# FI19823p1 (PIG-G) in Drosophila melanogaster

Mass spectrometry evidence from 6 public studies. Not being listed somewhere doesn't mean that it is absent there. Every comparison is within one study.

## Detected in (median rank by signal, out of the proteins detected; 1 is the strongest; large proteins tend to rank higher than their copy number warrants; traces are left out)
  testis	no. 3300 of 5700 (1 study)
  head	no. 3500 of 6200 (2 studies, 2800 to 4200)
  S2R+ cells	no. 2900 of 4200 (1 study)
  prepupa	no. 4600 of 6900 (1 study)

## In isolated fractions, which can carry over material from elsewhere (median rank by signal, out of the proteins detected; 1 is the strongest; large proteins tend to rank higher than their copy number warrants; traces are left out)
  Kc167 cells, nucleus	no. 1000 of 3600 (1 study)